Tubg2 – Tubulin gamma chain in Rattus norvegicus

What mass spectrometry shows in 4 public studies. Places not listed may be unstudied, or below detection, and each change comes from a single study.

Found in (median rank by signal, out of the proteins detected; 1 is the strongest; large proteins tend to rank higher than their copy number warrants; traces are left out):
PC12 cells  no. 1200 of 3600 (1 study)
R28 cells  no. 2900 of 4200 (1 study)
nucleus accumbens  no. 3800 of 5900 (2 studies, 2700 to 4900)